## NCU09216 – Dolichyl-diphosphooligosaccharide--protein glycosyltransferase subunit OST2 in Neurospora crassa [Q1K6C9]

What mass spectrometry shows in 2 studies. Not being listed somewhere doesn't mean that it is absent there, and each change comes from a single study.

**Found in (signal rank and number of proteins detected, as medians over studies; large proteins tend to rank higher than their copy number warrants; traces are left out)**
* mycelium — rank 2000 of 3600 (1 study)
* conidia — rank 2100 of 3600 (1 study)
* cultured cells — rank 2400 of 3600 (1 study)